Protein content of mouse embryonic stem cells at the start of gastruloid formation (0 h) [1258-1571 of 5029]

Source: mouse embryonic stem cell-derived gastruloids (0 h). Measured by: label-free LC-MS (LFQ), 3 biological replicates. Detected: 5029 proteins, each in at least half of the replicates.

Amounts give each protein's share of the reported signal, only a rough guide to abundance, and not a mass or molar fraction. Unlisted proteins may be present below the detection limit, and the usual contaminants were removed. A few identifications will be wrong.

1258. Pbdc1, Protein PBDC1  120 ppm
1259. Nup50, Nuclear pore complex protein Nup50  120 ppm
1260. Ndufs2, NADH dehydrogenase [ubiquinone] iron-sulfur protein 2, mitochondrial  120 ppm
1261. Snrpg, Small nuclear ribonucleoprotein G  120 ppm
1262. Rbm17, Splicing factor 45  120 ppm
1263. Nop16, Nucleolar protein 16  120 ppm
1264. Ndufa10, NADH dehydrogenase [ubiquinone] 1 alpha subcomplex subunit 10, mitochondrial  120 ppm
1265. Mcmbp, Mini-chromosome maintenance complex-binding protein  110 ppm
1266. Sucla2, Succinate--CoA ligase [ADP-forming] subunit beta, mitochondrial  110 ppm
1267. Aldoc, Fructose-bisphosphate aldolase C  110 ppm
1268. Xpot, Exportin-T  110 ppm
1269. Dnmt3a, DNA (cytosine-5)-methyltransferase 3A  110 ppm
1270. Crlf3, Cytokine receptor-like factor 3  110 ppm
1271. Arhgap1, Rho GTPase-activating protein 1  110 ppm
1272. Prps1, Ribose-phosphate pyrophosphokinase 1  110 ppm
1273. Itgb1, Integrin beta-1  110 ppm
1274. Aarsd1, Alanyl-tRNA editing protein Aarsd1  110 ppm
1275. Gatad2a, Transcriptional repressor p66 alpha  110 ppm
1276. Nup37, Nucleoporin Nup37  110 ppm
1277. Cpsf3, Cleavage and polyadenylation specificity factor subunit 3  110 ppm
1278. Rab14, Ras-related protein Rab-14  110 ppm
1279. Drg2, Developmentally-regulated GTP-binding protein 2  110 ppm
1280. Seh1l, Nucleoporin SEH1  110 ppm
1281. Cdc73, Parafibromin  110 ppm
1282. Mvp, Major vault protein  110 ppm
1283. Gdi1, Rab GDP dissociation inhibitor alpha  110 ppm
1284. Son, Protein SON  110 ppm
1285. Amt, Aminomethyltransferase, mitochondrial  110 ppm
1286. Dnm2, Dynamin-2  110 ppm
1287. Ndufa9, NADH dehydrogenase [ubiquinone] 1 alpha subcomplex subunit 9, mitochondrial  110 ppm
1288. Eml4, Echinoderm microtubule-associated protein-like 4  110 ppm
1289. Lss, Lanosterol synthase  110 ppm
1290. Myo1b, Unconventional myosin-Ib  110 ppm
1291. Oxsr1, Serine/threonine-protein kinase OSR1  110 ppm
1292. Qki, KH domain-containing RNA-binding protein QKI  110 ppm
1293. Pgls, 6-phosphogluconolactonase  110 ppm
1294. Snx3, Sorting nexin-3  110 ppm
1295. Baz1b, Tyrosine-protein kinase BAZ1B  110 ppm
1296. Gtf2e2, General transcription factor IIE subunit 2  110 ppm
1297. Clns1a, Methylosome subunit pICln  110 ppm
1298. Pald1, Paladin  110 ppm
1299. Cops6, COP9 signalosome complex subunit 6  110 ppm
1300. Plk1, Serine/threonine-protein kinase PLK1  110 ppm
1301. Gnpnat1, Glucosamine 6-phosphate N-acetyltransferase  110 ppm
1302. Cab39, Calcium-binding protein 39  110 ppm
1303. Cnpy2, Protein canopy homolog 2  110 ppm
1304. Timeless, Protein timeless homolog  110 ppm
1305. Trip13, Pachytene checkpoint protein 2 homolog  110 ppm
1306. Sumo1, Small ubiquitin-related modifier 1  110 ppm
1307. Acot7, Cytosolic acyl coenzyme A thioester hydrolase  110 ppm
1308. Ranbp3, Ran-binding protein 3  110 ppm
1309. Cstf2, Cleavage stimulation factor subunit 2  110 ppm
1310. Nup188, Nucleoporin NUP188  110 ppm
1311. Cops5, COP9 signalosome complex subunit 5  110 ppm
1312. Timm13, Mitochondrial import inner membrane translocase subunit Tim13  110 ppm
1313. Hdac2, Histone deacetylase 2  110 ppm
1314. Hmbs, Porphobilinogen deaminase  110 ppm
1315. Ca2, Carbonic anhydrase 2  110 ppm
1316. Eci1, Enoyl-CoA delta isomerase 1, mitochondrial  110 ppm
1317. Tiprl, TIP41-like protein  110 ppm
1318. Hibadh, 3-hydroxyisobutyrate dehydrogenase, mitochondrial  110 ppm
1319. Kif2a, Kinesin-like protein KIF2A  110 ppm
1320. Bcas2, Pre-mRNA-splicing factor SPF27  110 ppm
1321. Eif2d, Eukaryotic translation initiation factor 2D  110 ppm
1322. Usp15, Ubiquitin carboxyl-terminal hydrolase 15  110 ppm
1323. Lgals1, Galectin-1  110 ppm
1324. Cbr3, Carbonyl reductase [NADPH] 3  110 ppm
1325. Papola, Poly(A) polymerase alpha  110 ppm
1326. Wbp11, WW domain-binding protein 11  110 ppm
1327. Gtf2f2, General transcription factor IIF subunit 2  110 ppm
1328. LRWD1, Leucine-rich repeat and WD repeat-containing protein 1  110 ppm
1329. Zc3h15, Zinc finger CCCH domain-containing protein 15  100 ppm
1330. Btaf1, B-TFIID TATA-box binding protein associated factor 1  100 ppm
1331. Cope, Coatomer subunit epsilon  100 ppm
1332. Exosc10, Exosome complex component 10  100 ppm
1333. Nmt2, Glycylpeptide N-tetradecanoyltransferase 2  100 ppm
1334. Eral1, GTPase Era, mitochondrial  100 ppm
1335. Acat1, Acetyl-CoA acetyltransferase, mitochondrial  100 ppm
1336. Ppil1, Peptidyl-prolyl cis-trans isomerase-like 1  100 ppm
1337. Ddx54, ATP-dependent RNA helicase DDX54  100 ppm
1338. Tgm2, Protein-glutamine gamma-glutamyltransferase 2  100 ppm
1339. Krr1, KRR1 small subunit processome component homolog  100 ppm
1340. Pitpnb, Phosphatidylinositol transfer protein beta isoform  100 ppm
1341. Rps27l, Small ribosomal subunit protein eS27-like  100 ppm
1342. Ccar2, Cell cycle and apoptosis regulator protein 2  100 ppm
1343. Nudcd2, NudC domain-containing protein 2  100 ppm
1344. Ptgr1, Prostaglandin reductase 1  100 ppm
1345. Eif2b1, Translation initiation factor eIF2B subunit alpha  100 ppm
1346. Cul1, Cullin-1  100 ppm
1347. Ubxn7, UBX domain-containing protein 7  100 ppm
1348. Clta, Clathrin light chain  100 ppm
1349. Pold2, DNA polymerase delta subunit 2  100 ppm
1350. Nt5dc2, 5'-nucleotidase domain containing 2  100 ppm
1351. Zw10, Centromere/kinetochore protein zw10 homolog  100 ppm
1352. Nae1, NEDD8-activating enzyme E1 regulatory subunit  100 ppm
1353. Adi1, Acireductone dioxygenase  100 ppm
1354. Dynll1, Dynein light chain 1, cytoplasmic  100 ppm
1355. Tsfm, Elongation factor Ts, mitochondrial  100 ppm
1356. Pcnp, PEST proteolytic signal-containing nuclear protein  100 ppm
1357. Trim24, Transcription intermediary factor 1-alpha  100 ppm
1358. Uqcrb, Cytochrome b-c1 complex subunit 7  100 ppm
1359. Actr1a, Alpha-centractin  100 ppm
1360. Map1s, Microtubule-associated protein 1S  100 ppm
1361. Wdr82, WD repeat-containing protein 82  100 ppm
1362. Hexb, Beta-hexosaminidase subunit beta  100 ppm
1363. Edf1, Endothelial differentiation-related factor 1  100 ppm
1364. Dimt1, Dimethyladenosine transferase  100 ppm
1365. Ubr5, E3 ubiquitin-protein ligase UBR5  100 ppm
1366. Rnps1, RNA-binding protein with serine-rich domain 1  100 ppm
1367. Nif3l1, NIF3-like protein 1  100 ppm
1368. Pop1, Processing of precursor 1, ribonuclease P/MRP family, (S. cerevisiae)  100 ppm
1369. Nucb1, Nucleobindin-1  100 ppm
1370. Pmpcb, Mitochondrial-processing peptidase subunit beta  100 ppm
1371. Cd2ap, CD2-associated protein  100 ppm
1372. Smpd4, Sphingomyelin phosphodiesterase 4  100 ppm
1373. Pdxdc1, Pyridoxal-dependent decarboxylase domain-containing protein 1  99 ppm
1374. Cdk12, Cyclin-dependent kinase 12  99 ppm
1375. Txndc17, Thioredoxin domain-containing protein 17  99 ppm
1376. Heatr3, HEAT repeat-containing protein 3  99 ppm
1377. Tmed10, Transmembrane emp24 domain-containing protein 10  99 ppm
1378. Sec24c, Sec24 related gene family, member C (S. cerevisiae)  99 ppm
1379. Vps26a, Vacuolar protein sorting-associated protein 26A  99 ppm
1380. Tial1, Nucleolysin TIAR  99 ppm
1381. Pgm3, Phosphoacetylglucosamine mutase  99 ppm
1382. Dcaf13, DDB1- and CUL4-associated factor 13  99 ppm
1383. Dbnl, Drebrin-like protein  99 ppm
1384. Raver1, Ribonucleoprotein PTB-binding 1  99 ppm
1385. Nmd3, 60S ribosomal export protein NMD3  98 ppm
1386. Clpx, ATP-dependent clpX-like chaperone, mitochondrial  98 ppm
1387. Ddx47, Probable ATP-dependent RNA helicase DDX47  98 ppm
1388. Cisd1, CDGSH iron-sulfur domain-containing protein 1  98 ppm
1389. Gss, Glutathione synthetase  98 ppm
1390. Rbm19, Probable RNA-binding protein 19  98 ppm
1391. Zpr1, Zinc finger protein ZPR1  98 ppm
1392. Sec23a, Protein transport protein Sec23A  98 ppm
1393. Pfdn5, Prefoldin subunit 5  98 ppm
1394. Tbc1d13, TBC1 domain family member 13  98 ppm
1395. Nomo1, BOS complex subunit NOMO1  97 ppm
1396. Uhrf1, E3 ubiquitin-protein ligase UHRF1  97 ppm
1397. Sar1b, Small COPII coat GTPase SAR1B  97 ppm
1398. Gaa, Lysosomal alpha-glucosidase  97 ppm
1399. Crnkl1, Crooked neck-like protein 1  97 ppm
1400. Nob1, RNA-binding protein NOB1  97 ppm
1401. Ptpa, Serine/threonine-protein phosphatase 2A activator  96 ppm
1402. Xab2, Pre-mRNA-splicing factor SYF1  96 ppm
1403. Slc25a11, Mitochondrial 2-oxoglutarate/malate carrier protein  96 ppm
1404. Ppwd1, Peptidylprolyl isomerase domain and WD repeat-containing protein 1  96 ppm
1405. Capza1, F-actin-capping protein subunit alpha-1  96 ppm
1406. Ykt6, Synaptobrevin homolog YKT6  96 ppm
1407. Lamp1, Lysosome-associated membrane glycoprotein 1  96 ppm
1408. Trim71, E3 ubiquitin-protein ligase TRIM71  96 ppm
1409. Mbd3, Methyl-CpG-binding domain protein 3  96 ppm
1410. Ssr1, Translocon-associated protein subunit alpha  96 ppm
1411. Sec23ip, SEC23-interacting protein  96 ppm
1412. Ybx3, Y-box-binding protein 3  96 ppm
1413. Cul3, Cullin-3  95 ppm
1414. Echs1, Enoyl-CoA hydratase, mitochondrial  95 ppm
1415. Bcap31, B-cell receptor-associated protein 31  95 ppm
1416. Hnrnpr, Heterogeneous nuclear ribonucleoprotein Q  95 ppm
1417. Prmt7, Protein arginine N-methyltransferase 7  95 ppm
1418. Ndufs3, NADH dehydrogenase [ubiquinone] iron-sulfur protein 3, mitochondrial  95 ppm
1419. Xpo4, Exportin-4  95 ppm
1420. Ezh2, Histone-lysine N-methyltransferase EZH2  95 ppm
1421. Jup, Junction plakoglobin  95 ppm
1422. Oga, Protein O-GlcNAcase  95 ppm
1423. Pepd, Xaa-Pro dipeptidase  95 ppm
1424. Atp5mk, ATP synthase F(0) complex subunit k, mitochondrial  95 ppm
1425. Cdh1, Cadherin-1  95 ppm
1426. Pym1, Partner of Y14 and mago  94 ppm
1427. Pdap1, 28 kDa heat- and acid-stable phosphoprotein  94 ppm
1428. Incenp, Inner centromere protein  94 ppm
1429. Cox5b, Cytochrome c oxidase subunit 5B, mitochondrial  94 ppm
1430. Pgm1, Phosphoglucomutase-1  94 ppm
1431. Polr1b, DNA-directed RNA polymerase I subunit RPA2  94 ppm
1432. Sox2, Transcription factor SOX-2  94 ppm
1433. Gtpbp1, GTP-binding protein 1  94 ppm
1434. Wdtc1, WD and tetratricopeptide repeats protein 1  94 ppm
1435. Rpp30, Ribonuclease P protein subunit p30  94 ppm
1436. Ubfd1, Ubiquitin domain-containing protein UBFD1  93 ppm
1437. Pin1, Peptidyl-prolyl cis-trans isomerase NIMA-interacting 1  93 ppm
1438. Stat3, Signal transducer and activator of transcription 3  93 ppm
1439. Gclm, Glutamate--cysteine ligase regulatory subunit  93 ppm
1440. Prune1, Exopolyphosphatase PRUNE1  93 ppm
1441. Adrm1, Proteasomal ubiquitin receptor ADRM1  93 ppm
1442. Acp1, Low molecular weight phosphotyrosine protein phosphatase  93 ppm
1443. Tbc1d15, TBC1 domain family member 15  93 ppm
1444. Ncaph, Condensin complex subunit 2  93 ppm
1445. Gemin4, Gem (Nuclear organelle) associated protein 4  92 ppm
1446. Mre11, Double-strand break repair protein MRE11  92 ppm
1447. Tnpo2, Transportin-2  92 ppm
1448. Fanci, Fanconi anemia group I protein homolog  92 ppm
1449. Snrpb2, U2 small nuclear ribonucleoprotein B''  92 ppm
1450. Pus7, Pseudouridylate synthase 7 homolog  92 ppm
1451. Ddx24, ATP-dependent RNA helicase DDX24  92 ppm
1452. Vapb, Vesicle-associated membrane protein-associated protein B  92 ppm
1453. Sbds, Ribosome maturation protein SBDS  92 ppm
1454. Txndc12, Thioredoxin domain-containing protein 12  92 ppm
1455. Kifc5b, Kinesin-like protein  92 ppm
1456. Pum1, Pumilio homolog 1  92 ppm
1457. Paf1, RNA polymerase II-associated factor 1 homolog  91 ppm
1458. Ptcd3, Small ribosomal subunit protein mS39  91 ppm
1459. Slc16a1, Monocarboxylate transporter 1  91 ppm
1460. Dnttip2, Deoxynucleotidyltransferase terminal-interacting protein 2  91 ppm
1461. Acp6, Lysophosphatidic acid phosphatase type 6  91 ppm
1462. Myo18a, Unconventional myosin-XVIIIa  91 ppm
1463. Wapl, Wings apart-like protein homolog  91 ppm
1464. Timm44, Mitochondrial import inner membrane translocase subunit TIM44  91 ppm
1465. Zmym2, Zinc finger MYM-type protein 2  91 ppm
1466. Elob, Elongin-B  91 ppm
1467. Fam98b, Protein FAM98B  90 ppm
1468. Cyb5b, Cytochrome b5 type B  90 ppm
1469. Kif23, Kinesin-like protein KIF23  90 ppm
1470. Kntc1, Kinetochore-associated protein 1  90 ppm
1471. Asl, Argininosuccinate lyase  90 ppm
1472. Dctn2, Dynactin subunit 2  90 ppm
1473. Afg3l2, Mitochondrial inner membrane m-AAA protease component AFG3L2  90 ppm
1474. Tbca, Tubulin-specific chaperone A  90 ppm
1475. Glyr1, Cytokine-like nuclear factor N-PAC  90 ppm
1476. Ptk7, Inactive tyrosine-protein kinase 7  90 ppm
1477. Mtf2, Metal-response element-binding transcription factor 2  90 ppm
1478. Fip1l1, Pre-mRNA 3'-end-processing factor FIP1  89 ppm
1479. Fabp5, Fatty acid-binding protein 5  89 ppm
1480. Uap1l1, UDP-N-acetylhexosamine pyrophosphorylase-like protein 1  89 ppm
1481. Znf622, Cytoplasmic 60S subunit biogenesis factor ZNF622  89 ppm
1482. Nup54, Nuclear pore complex protein Nup54  89 ppm
1483. Gnl2, Nucleolar GTP-binding protein 2  89 ppm
1484. Ap3d1, AP-3 complex subunit delta-1  89 ppm
1485. Bckdha, 2-oxoisovalerate dehydrogenase subunit alpha, mitochondrial  89 ppm
1486. Scfd1, Sec1 family domain-containing protein 1  89 ppm
1487. Hpf1, Histone PARylation factor 1  89 ppm
1488. Riox2, Ribosomal oxygenase 2  88 ppm
1489. Colgalt1, Procollagen galactosyltransferase 1  88 ppm
1490. Tubb3, Tubulin beta-3 chain  88 ppm
1491. Mix23, Protein MIX23  88 ppm
1492. Tyms, Thymidylate synthase  88 ppm
1493. Tfam, Transcription factor A, mitochondrial  88 ppm
1494. Anapc1, Anaphase-promoting complex subunit 1  88 ppm
1495. Csrp2, Cysteine and glycine-rich protein 2  88 ppm
1496. Thoc2, THO complex subunit 2  88 ppm
1497. Ly75, Lymphocyte antigen 75  88 ppm
1498. Atrx, Transcriptional regulator ATRX  88 ppm
1499. Nup62, Nuclear pore glycoprotein p62  88 ppm
1500. Por, NADPH--cytochrome P450 reductase  88 ppm
1501. Poldip3, Polymerase delta-interacting protein 3  88 ppm
1502. Slc25a20, Mitochondrial carnitine/acylcarnitine carrier protein  88 ppm
1503. Nhp2, H/ACA ribonucleoprotein complex subunit 2  87 ppm
1504. Pacsin2, Protein kinase C and casein kinase substrate in neurons protein 2  87 ppm
1505. Vasp, Vasodilator-stimulated phosphoprotein  87 ppm
1506. Prim2, DNA primase large subunit  87 ppm
1507. Atp6v1e1, V-type proton ATPase subunit E 1  87 ppm
1508. Rps6ka3, Ribosomal protein S6 kinase alpha-3  87 ppm
1509. Mtor, Serine/threonine-protein kinase mTOR  87 ppm
1510. Mpdu1, Mannose-P-dolichol utilization defect 1 protein  87 ppm
1511. Acadl, Long-chain specific acyl-CoA dehydrogenase, mitochondrial  87 ppm
1512. Apoe, Apolipoprotein E  86 ppm
1513. Cox7a2, Cytochrome c oxidase subunit 7A2, mitochondrial  86 ppm
1514. Nsdhl, Sterol-4-alpha-carboxylate 3-dehydrogenase, decarboxylating  86 ppm
1515. Psme2, Proteasome activator complex subunit 2  86 ppm
1516. Rttn, Rotatin  86 ppm
1517. Ppp6c, Serine/threonine-protein phosphatase 6 catalytic subunit  86 ppm
1518. Hspbap1, HSPB1-associated protein 1  86 ppm
1519. Blvrb, Flavin reductase (NADPH)  86 ppm
1520. Vps36, Vacuolar protein-sorting-associated protein 36  86 ppm
1521. Slc25a1, Tricarboxylate transport protein, mitochondrial  86 ppm
1522. Nudt5, ADP-sugar pyrophosphatase  86 ppm
1523. Pwp1, Periodic tryptophan protein 1 homolog  86 ppm
1524. Dpysl2, Dihydropyrimidinase-related protein 2  86 ppm
1525. Pogz, Pogo transposable element with ZNF domain  86 ppm
1526. Orc3, Origin recognition complex subunit 3  86 ppm
1527. Itpa, Inosine triphosphate pyrophosphatase  86 ppm
1528. Ccnb1, G2/mitotic-specific cyclin-B1  85 ppm
1529. Pir, Pirin  85 ppm
1530. Baz2a, Bromodomain adjacent to zinc finger domain protein 2A  85 ppm
1531. Ppan, Suppressor of SWI4 1 homolog  85 ppm
1532. Lsm4, U6 snRNA-associated Sm-like protein LSm4  85 ppm
1533. Akr1b10, aldose reductase  85 ppm
1534. Rpe, Ribulose-phosphate 3-epimerase  85 ppm
1535. Tns3, Tensin-3  84 ppm
1536. Ehd4, EH domain-containing protein 4  84 ppm
1537. Emg1, Ribosomal RNA small subunit methyltransferase NEP1  84 ppm
1538. Cd9, CD9 antigen  84 ppm
1539. Wdr74, WD repeat-containing protein 74  84 ppm
1540. Marcksl1, MARCKS-related protein  84 ppm
1541. Mthfd2, Bifunctional methylenetetrahydrofolate dehydrogenase/cyclohydrolase, mitochondrial  84 ppm
1542. Gigyf2, GRB10-interacting GYF protein 2  84 ppm
1543. Lire1, LINE-1 retrotransposable element ORF1 protein  84 ppm
1544. Macroh2a1, Core histone macro-H2A.1  84 ppm
1545. Rnf2, E3 ubiquitin-protein ligase RING2  84 ppm
1546. Gtf2f1, General transcription factor IIF subunit 1  84 ppm
1547. Ankrd17, Ankyrin repeat domain-containing protein 17  83 ppm
1548. Orc1, Origin recognition complex subunit 1  83 ppm
1549. Peg10, Retrotransposon-derived protein PEG10  83 ppm
1550. Arglu1, Arginine and glutamate-rich protein 1  83 ppm
1551. Atp5me, ATP synthase F(0) complex subunit e, mitochondrial  83 ppm
1552. Smyd5, Protein-lysine N-trimethyltransferase SMYD5  83 ppm
1553. Ufd1, Ubiquitin recognition factor in ER-associated degradation protein 1  83 ppm
1554. Nckap1, Nck-associated protein 1  83 ppm
1555. Gtf2e1, General transcription factor IIE subunit 1  82 ppm
1556. Erp44, Endoplasmic reticulum resident protein 44  82 ppm
1557. Trim33, E3 ubiquitin-protein ligase TRIM33  82 ppm
1558. Adk, Adenosine kinase  82 ppm
1559. Jade1, Protein Jade-1  82 ppm
1560. Zfr, Zinc finger RNA-binding protein  82 ppm
1561. Sf3a2, Splicing factor 3A subunit 2  82 ppm
1562. Rbpms2, RNA-binding protein with multiple splicing 2  82 ppm
1563. Ada, Adenosine deaminase  82 ppm
1564. Phf5a, PHD finger-like domain-containing protein 5A  82 ppm
1565. Wtap, Pre-mRNA-splicing regulator WTAP  82 ppm
1566. Srsf11, Serine and arginine-rich splicing factor 11  82 ppm
1567. Cpne3, Copine-3  82 ppm
1568. Atl2, Atlastin-2  82 ppm
1569. Sms, Spermine synthase  82 ppm
1570. Numb, Protein numb homolog  82 ppm
1571. Rab10, Ras-related protein Rab-10  82 ppm